Title: Carbohydrate sulfotransferase (CHST14) in Sus scrofa

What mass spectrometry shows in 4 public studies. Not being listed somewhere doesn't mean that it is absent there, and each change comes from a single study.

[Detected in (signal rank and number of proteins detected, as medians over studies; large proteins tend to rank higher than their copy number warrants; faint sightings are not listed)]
* anterior pituitary cells; #1900 of 6400 (1 study)
* left atrium; #2200 of 5200 (1 study)
* granulosa cells; #2500 of 3700 (2 studies, 2100 to 2900)